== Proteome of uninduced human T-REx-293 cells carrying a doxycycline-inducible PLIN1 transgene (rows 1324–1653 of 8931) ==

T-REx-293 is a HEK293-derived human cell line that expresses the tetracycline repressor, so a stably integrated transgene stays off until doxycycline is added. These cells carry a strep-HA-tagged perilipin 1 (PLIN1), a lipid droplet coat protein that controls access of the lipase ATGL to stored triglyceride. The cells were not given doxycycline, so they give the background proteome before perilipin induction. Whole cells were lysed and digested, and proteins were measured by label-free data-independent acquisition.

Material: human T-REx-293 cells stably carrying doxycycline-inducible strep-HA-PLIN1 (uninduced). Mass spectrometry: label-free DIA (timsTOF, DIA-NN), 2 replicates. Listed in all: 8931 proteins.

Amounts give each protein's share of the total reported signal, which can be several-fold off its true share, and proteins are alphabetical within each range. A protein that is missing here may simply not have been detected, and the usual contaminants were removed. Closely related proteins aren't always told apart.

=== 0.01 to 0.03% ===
gene	description
ABCD3	ATP-binding cassette sub-family D member 3
ACADSB	Short/branched chain specific acyl-CoA dehydrogenase, mitochondrial
ACSL1	Long-chain-fatty-acid--CoA ligase 1
ACTR2	Actin-related protein 2
ADD1	Alpha-adducin
ADH5	Alcohol dehydrogenase class-3
AFG3L2	Mitochondrial inner membrane m-AAA protease component AFG3L2
AGPS	Alkyldihydroxyacetonephosphate synthase, peroxisomal
AHNAK	Neuroblast differentiation-associated protein AHNAK
AIP	AH receptor-interacting protein
ANXA11	Annexin A11
AP1G1	AP-1 complex subunit gamma-1
AP1M1	AP-1 complex subunit mu-1
AP2M1	AP-2 complex subunit mu
AP3D1	AP-3 complex subunit delta-1
ARFGAP1	ADP-ribosylation factor GTPase-activating protein 1
ARFGEF2	Brefeldin A-inhibited guanine nucleotide-exchange protein 2
ARL6IP5	PRA1 family protein 3
ARL8A/ARL8B	ADP-ribosylation factor-like protein 8A
ARPC2	Actin-related protein 2/3 complex subunit 2
ATXN2L	Ataxin-2-like protein
BMS1	Ribosome biogenesis protein BMS1 homolog
BOLA2	BolA-like protein 2
BPNT1	3'(2'),5'-bisphosphate nucleotidase 1
BTF3L4	Transcription factor BTF3 homolog 4
BZW1	eIF5-mimic protein 2
C8orf33	UPF0488 protein C8orf33
CA2	Carbonic anhydrase 2
CACTIN	Splicing factor Cactin
CADM1	Cell adhesion molecule 1
CARHSP1	Calcium-regulated heat-stable protein 1
CARM1	Histone-arginine methyltransferase CARM1
CASP3	Caspase-3
CBX1	Chromobox protein homolog 1
CCAR1	Cell division cycle and apoptosis regulator protein 1
CCNA2	Cyclin-A2
CCNB1	G2/mitotic-specific cyclin-B1
CD2AP	CD2-associated protein
CDK4	Cyclin-dependent kinase 4
CDV3	Protein CDV3 homolog
CENPF	Centromere protein F
CENPV	Centromere protein V
CERS2	Ceramide synthase 2
CFAP20	Cilia- and flagella-associated protein 20
CHP1	Calcineurin B homologous protein 1
CISD1	CDGSH iron-sulfur domain-containing protein 1
CISD2	CDGSH iron-sulfur domain-containing protein 2
CKAP5	Cytoskeleton-associated protein 5
CLIC4	Chloride intracellular channel protein 4
CLPP	ATP-dependent Clp protease proteolytic subunit, mitochondrial
CLTB	Clathrin light chain B
CLUH	Clustered mitochondria protein homolog
CMBL	Carboxymethylenebutenolidase homolog
CNOT1	CCR4-NOT transcription complex subunit 1
COA3	Cytochrome c oxidase assembly factor 3 homolog, mitochondrial
COLGALT1	Procollagen galactosyltransferase 1
COPE	Coatomer subunit epsilon
COPS2	COP9 signalosome complex subunit 2
COPS5	COP9 signalosome complex subunit 5
COPZ1	Coatomer subunit zeta-1
COQ8A	Atypical kinase COQ8A, mitochondrial
COX6B1	Cytochrome c oxidase subunit 6B1
COX6C	Cytochrome c oxidase subunit 6C
COX7B	Cytochrome c oxidase subunit 7B, mitochondrial
CPSF3	Cleavage and polyadenylation specificity factor subunit 3
CPSF7	Cleavage and polyadenylation specificity factor subunit 7
CPVL	Probable serine carboxypeptidase CPVL
CTBP2	C-terminal-binding protein 2
CTNNA1	Catenin alpha-1
CTNNA2/CTNNA1	Catenin alpha-2
CXADR	Coxsackievirus and adenovirus receptor
CYC1	Cytochrome c1, heme protein, mitochondrial
CZIB	CXXC motif containing zinc binding protein
DAP3	Small ribosomal subunit protein mS29
DCTN1	Dynactin subunit 1
DDX19A/DDX19B	ATP-dependent RNA helicase DDX19A
DDX50	ATP-dependent RNA helicase DDX50
DDX52	Probable ATP-dependent RNA helicase DDX52
DHX37	Probable ATP-dependent RNA helicase DHX37
DIABLO	Diablo IAP-binding mitochondrial protein
DIAPH1	Protein diaphanous homolog 1
DIMT1	Dimethyladenosine transferase
DNAAF5	Dynein axonemal assembly factor 5
DNAJB1	DnaJ homolog subfamily B member 1
DNAJB11	DnaJ homolog subfamily B member 11
DNM3	Dynamin-3
DPYSL2	Dihydropyrimidinase-related protein 2
DRG2	Developmentally-regulated GTP-binding protein 2
DTL	Denticleless protein homolog
DYNC1LI2	Cytoplasmic dynein 1 light intermediate chain 2
ECI2	Enoyl-CoA delta isomerase 2
EHHADH	Peroxisomal bifunctional enzyme
EIF1	Eukaryotic translation initiation factor 1
EIF1B/EIF1	Eukaryotic translation initiation factor 1b
EIF2B1	Translation initiation factor eIF2B subunit alpha
ELP3	Elongator complex protein 3
EMC1	ER membrane protein complex subunit 1
ENO2	Gamma-enolase
EPB41L3	Band 4.1-like protein 3
ERLIN2	Erlin-2
ERP44	Endoplasmic reticulum resident protein 44
EXOSC8	Exosome complex component RRP43
FAF2	FAS-associated factor 2
FAM98A	Protein FAM98A
FAR2	Fatty acyl-CoA reductase 2
FERMT2	Fermitin family homolog 2
FIP1L1	Pre-mRNA 3'-end-processing factor FIP1
FLOT1	Flotillin-1
FMC1	Protein FMC1 homolog
FXR2	RNA-binding protein FXR2
GALNT2	Polypeptide N-acetylgalactosaminyltransferase 2
GDI1	Rab GDP dissociation inhibitor alpha
GNA14/GNA11/GNAQ	Guanine nucleotide-binding protein subunit alpha-14
GRSF1	G-rich sequence factor 1
GRWD1	Glutamate-rich WD repeat-containing protein 1
GTF2F1	General transcription factor IIF subunit 1
HAGH	Hydroxyacylglutathione hydrolase, mitochondrial
HDAC1	Histone deacetylase 1
HEBP1	Heme-binding protein 1
HK1	Hexokinase-1
HMGA2	High mobility group protein HMGI-C
HNRNPH2	Heterogeneous nuclear ribonucleoprotein H2
HSP90AA2P	Heat shock protein HSP 90-alpha A2
HSPA14	Heat shock 70 kDa protein 14
IDH2	Isocitrate dehydrogenase [NADP], mitochondrial
IGF2BP2	Insulin-like growth factor 2 mRNA-binding protein 2
IK	Protein Red
IKBIP	Inhibitor of nuclear factor kappa-B kinase-interacting protein
ILVBL	2-hydroxyacyl-CoA lyase 2
IPO4	Importin-4
ITPA	Inosine triphosphate pyrophosphatase
KDM1A	Lysine-specific histone demethylase 1A
KIF11	Kinesin-like protein KIF11
KIF2A	Kinesin-like protein KIF2A
LAMTOR1	Ragulator complex protein LAMTOR1
LAMTOR3	Ragulator complex protein LAMTOR3
LASP1	LIM and SH3 domain protein 1
LIG3	DNA ligase 3
LLPH	Protein LLP homolog
LSM14A	Protein LSM14 homolog A
LYRM7	Complex III assembly factor LYRM7
MACROH2A2	Core histone macro-H2A.2
MAD2L1	Mitotic spindle assembly checkpoint protein MAD2A
MANF	Mesencephalic astrocyte-derived neurotrophic factor
MAP1LC3B2/MAP1LC3B	Microtubule-associated protein 1 light chain 3 beta 2
MAPK1	Mitogen-activated protein kinase 1
MCCC2	Methylcrotonoyl-CoA carboxylase beta chain, mitochondrial
MCTS1	Malignant T-cell-amplified sequence 1
MMAB	Corrinoid adenosyltransferase MMAB
MOB1A	MOB kinase activator 1A
MRE11	Double-strand break repair protein MRE11
MRPL15	Large ribosomal subunit protein uL15m
MRPL2	Large ribosomal subunit protein uL2m
MRPL22	Large ribosomal subunit protein uL22m
MRPL23	Large ribosomal subunit protein uL23m
MRPL41	Large ribosomal subunit protein mL41
MRPL43	Large ribosomal subunit protein mL43
MRPL44	Large ribosomal subunit protein mL44
MRPL46	Large ribosomal subunit protein mL46
MRPL58	Large ribosomal subunit protein mL62
MRPL9	Large ribosomal subunit protein bL9m
MRPS18A	Large ribosomal subunit protein mL66
MRPS2	Small ribosomal subunit protein uS2m
MRPS28	Small ribosomal subunit protein bS1m
MRPS31	Small ribosomal subunit protein mS31
MRPS35	Small ribosomal subunit protein mS35
MRPS9	Small ribosomal subunit protein uS9m
MSH2	DNA mismatch repair protein Msh2
MSH6	DNA mismatch repair protein Msh6
MT-CO1	Cytochrome c oxidase subunit 1
MTA1	Metastasis-associated protein MTA1
MYCBP	c-Myc-binding protein
MYEF2	Myelin expression factor 2
MYO1B	Unconventional myosin-Ib
NAA15	N-alpha-acetyltransferase 15, NatA auxiliary subunit
NAA25	N-alpha-acetyltransferase 25, NatB auxiliary subunit
NAF1	H/ACA ribonucleoprotein complex non-core subunit NAF1
NANS	N-acetylneuraminate-9-phosphate synthase
NAP1L4	Nucleosome assembly protein 1-like 4
NCBP1	Nuclear cap-binding protein subunit 1
NCBP2	Nuclear cap-binding protein subunit 2
NCKAP1	Nck-associated protein 1
NCLN	BOS complex subunit NCLN
NCOA5	Nuclear receptor coactivator 5
NDUFA2	NADH dehydrogenase [ubiquinone] 1 alpha subcomplex subunit 2
NDUFB4	NADH dehydrogenase [ubiquinone] 1 beta subcomplex subunit 4
NDUFC2	NADH dehydrogenase [ubiquinone] 1 subunit C2
NDUFS8	NADH dehydrogenase [ubiquinone] iron-sulfur protein 8, mitochondrial
NEDD8	Ubiquitin-like protein NEDD8
NHERF1	Na(+)/H(+) exchange regulatory cofactor NHE-RF1
NKRF	NF-kappa-B-repressing factor
NNT	NAD(P) transhydrogenase, mitochondrial
NOB1	RNA-binding protein NOB1
NOC4L	Nucleolar complex protein 4 homolog
NOL11	Nucleolar protein 11
NOL9	Polynucleotide 5'-hydroxyl-kinase NOL9
NPLOC4	Nuclear protein localization protein 4 homolog
NSD2	Histone-lysine N-methyltransferase NSD2
NTPCR	Cancer-related nucleoside-triphosphatase
NUCB1	Nucleobindin-1
NUMA1	Nuclear mitotic apparatus protein 1
NUP107	Nuclear pore complex protein Nup107
NUP133	Nuclear pore complex protein Nup133
NUP210	Nuclear pore membrane glycoprotein 210
NUP35	Nucleoporin NUP35
NUP62	Nuclear pore glycoprotein p62
NUP98	Nuclear pore complex protein Nup98-Nup96
OCLN	Occludin
OFD1	Centriole and centriolar satellite protein OFD1
OSBPL9	Oxysterol-binding protein-related protein 9
PAK4	Serine/threonine-protein kinase PAK 4
PAWR	PRKC apoptosis WT1 regulator protein
PBK	Lymphokine-activated killer T-cell-originated protein kinase
PCBD1	Pterin-4-alpha-carbinolamine dehydratase
PDCD6	Programmed cell death protein 6
PDHX	Pyruvate dehydrogenase protein X component, mitochondrial
PEG10	Retrotransposon-derived protein PEG10
PELP1	Proline-, glutamic acid- and leucine-rich protein 1
PFDN4	Prefoldin subunit 4
PFKL	ATP-dependent 6-phosphofructokinase, liver type
PFKM	ATP-dependent 6-phosphofructokinase, muscle type
PGM2	Phosphopentomutase
PIK3C2A	Phosphatidylinositol 4-phosphate 3-kinase C2 domain-containing subunit alpha
PIN1	Peptidyl-prolyl cis-trans isomerase NIMA-interacting 1
PITPNB	Phosphatidylinositol transfer protein beta isoform
PLRG1	Pleiotropic regulator 1
PODXL	Podocalyxin
POLR1C	DNA-directed RNA polymerases I and III subunit RPAC1
PPAN	Suppressor of SWI4 1 homolog
PPP6R3	Serine/threonine-protein phosphatase 6 regulatory subunit 3
PRDM10	PR domain zinc finger protein 10
PRKAR1A	cAMP-dependent protein kinase type I-alpha regulatory subunit
PROCR	Endothelial protein C receptor
PSMF1	Proteasome inhibitor PI31 subunit
PTCD3	Small ribosomal subunit protein mS39
PTRHD1	Putative peptidyl-tRNA hydrolase PTRHD1
PUS1	Pseudouridylate synthase 1 homolog
PWP1	Periodic tryptophan protein 1 homolog
PYGL	Glycogen phosphorylase, liver form
RAB1B	Ras-related protein Rab-1B
RAB1C/RAB1B	Putative Ras-related protein Rab-1C
RALA	Ras-related protein Ral-A
RAVER1	Ribonucleoprotein PTB-binding 1
RBM10	RNA-binding protein 10
RBM12	RNA-binding protein 12
RBM15	RNA-binding protein 15
RBM17	Splicing factor 45
RBM34	RNA-binding protein 34
RFC4	Replication factor C subunit 4
RFC5	Replication factor C subunit 5
RGPD3/RGPD8/RANBP2/…	RanBP2-like and GRIP domain-containing protein 3
RIF1	Telomere-associated protein RIF1
RNF20	E3 ubiquitin-protein ligase BRE1A
RPRD1B	Regulation of nuclear pre-mRNA domain-containing protein 1B
RRM2	Ribonucleoside-diphosphate reductase subunit M2
RRP15	RRP15-like protein
SAFB2	Scaffold attachment factor B2
SAMM50	Sorting and assembly machinery component 50 homolog
SAP18	Histone deacetylase complex subunit SAP18
SBDS	Ribosome maturation protein SBDS
SBF1	Myotubularin-related protein 5
SCAF4	SR-related and CTD-associated factor 4
SCO2	Protein SCO2 homolog, mitochondrial
SEC11A	Signal peptidase complex catalytic subunit SEC11A
SEC24C	Protein transport protein Sec24C
SEPTIN11	Septin-11
SEPTIN9	Septin-9
SGTA	Small glutamine-rich tetratricopeptide repeat-containing protein alpha
SLC38A2	Sodium-coupled neutral amino acid symporter 2
SLC7A1	High affinity cationic amino acid transporter 1
SMARCA4	SWI/SNF-related matrix-associated actin-dependent regulator of chromatin subfamily A member 4
SMC2	Structural maintenance of chromosomes protein 2
SMC4	Structural maintenance of chromosomes protein 4
SMN1	Survival motor neuron protein
SPAG9	C-Jun-amino-terminal kinase-interacting protein 4
SPATA20	Spermatogenesis-associated protein 20
SPC24	Kinetochore protein Spc24
SRI	Sorcin
SRRM1	Serine/arginine repetitive matrix protein 1
STX12	Syntaxin-12
SUCLG1	Succinate--CoA ligase [ADP/GDP-forming] subunit alpha, mitochondrial
SUGP1	SURP and G-patch domain-containing protein 1
SUMO1	Small ubiquitin-related modifier 1
SUMO1P1/SUMO1	Small ubiquitin-related modifier 5
SUPT5H	Transcription elongation factor SPT5
SYAP1	Synapse-associated protein 1
TAF15	TATA-binding protein-associated factor 2N
TARS2	Threonine--tRNA ligase, mitochondrial
TBCE	Tubulin-specific chaperone E
TCEA1	Transcription elongation factor A protein 1
THOC3	THO complex subunit 3
THOP1	Thimet oligopeptidase
TMED4	Transmembrane emp24 domain-containing protein 4
TMED5	Transmembrane emp24 domain-containing protein 5
TMPO	Lamina-associated polypeptide 2, isoform alpha
TOMM34	Mitochondrial import receptor subunit TOM34
TOR1AIP1	Torsin-1A-interacting protein 1
TPD52	Tumor protein D52
TPP2	Tripeptidyl-peptidase 2
TRIM68	E3 ubiquitin-protein ligase TRIM68
TRMT10C	tRNA methyltransferase 10 homolog C
TSN	Translin
TTC1	Tetratricopeptide repeat protein 1
TTC19	Tetratricopeptide repeat protein 19, mitochondrial
TWF1	Twinfilin-1
TXLNA	Alpha-taxilin
TXNRD1	Thioredoxin reductase 1, cytoplasmic
UBE2S	Ubiquitin-conjugating enzyme E2 S
UBQLN2	Ubiquilin-2
UBXN1	UBX domain-containing protein 1
UCHL5	Ubiquitin carboxyl-terminal hydrolase isozyme L5
UFD1	Ubiquitin recognition factor in ER-associated degradation protein 1
UFL1	E3 UFM1-protein ligase 1
UNC45A	Protein unc-45 homolog A
UQCC2	Ubiquinol-cytochrome c reductase complex assembly factor 2
UQCR10	Cytochrome b-c1 complex subunit 9
UQCRQ	Cytochrome b-c1 complex subunit 8
UROD	Uroporphyrinogen decarboxylase
USO1	General vesicular transport factor p115
USP10	Ubiquitin carboxyl-terminal hydrolase 10
USP13	Ubiquitin carboxyl-terminal hydrolase 13
USP14	Ubiquitin carboxyl-terminal hydrolase 14
UTP15	U3 small nucleolar RNA-associated protein 15 homolog
WDR1	WD repeat-containing protein 1
XPNPEP1	Xaa-Pro aminopeptidase 1
YME1L1	ATP-dependent zinc metalloprotease YME1L1
ZC3H11A	Zinc finger CCCH domain-containing protein 11A
ZC3H15	Zinc finger CCCH domain-containing protein 15
ZC3HAV1	Zinc finger CCCH-type antiviral protein 1
ZRANB2	Zinc finger Ran-binding domain-containing protein 2